Macaca fascicularis EGM_10251 1,4-alpha-glucan branching enzyme

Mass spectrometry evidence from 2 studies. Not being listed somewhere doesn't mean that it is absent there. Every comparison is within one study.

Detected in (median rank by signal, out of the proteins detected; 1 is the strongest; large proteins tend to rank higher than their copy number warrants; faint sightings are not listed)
* liver | rank 750 of 4300 (1 study)
* spinal cord | rank 1300 of 5200 (1 study)
* cerebral cortex | rank 2100 of 5300 (1 study)